== Metabolic enzymes in H-RAS G12V-transformed versus immortalized human TIG-3 fibroblasts (panel part 1) ==

Human TIG-3 fibroblasts already immortalized with hTERT and SV40 large and small T antigens were transformed by expressing H-RAS G12V. This oncogenic mutant locks RAS in its active GTP-bound state and constantly stimulates MAPK and PI3K signalling. A panel of metabolic enzymes was measured by targeted MRM with heavy-isotope recombinant protein standards.

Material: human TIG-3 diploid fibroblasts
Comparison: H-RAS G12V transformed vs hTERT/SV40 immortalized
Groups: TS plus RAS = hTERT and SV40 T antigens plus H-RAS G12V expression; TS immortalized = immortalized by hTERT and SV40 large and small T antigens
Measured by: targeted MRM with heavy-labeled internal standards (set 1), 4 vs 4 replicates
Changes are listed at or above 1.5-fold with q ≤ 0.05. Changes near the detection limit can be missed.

Of 29 proteins tested, 3 were higher and 1 lower in “TS plus RAS” than in “TS immortalized”.

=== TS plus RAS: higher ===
gene name	protein	fold	replicates agreeing
POLR3A	DNA-directed RNA polymerase III subunit RPC1	2.3-fold	4/4
OAT	Ornithine aminotransferase, mitochondrial	1.7-fold	4/4
NDUFS6	NADH dehydrogenase [ubiquinone] iron-sulfur protein 6, mitochondrial	1.6-fold	4/4

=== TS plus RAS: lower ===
gene name	protein name	fold	replicates agreeing
PECI	peroxisomal D3,D2-enoyl-CoA isomerase	1.6-fold	4/4

The RNA polymerase III subunit POLR3A increases 2.3-fold, and mitochondrial ornithine aminotransferase OAT and the complex I subunit NDUFS6 also rise, while peroxisomal enoyl-CoA isomerase PECI falls. The transformed cells are a single engineered line.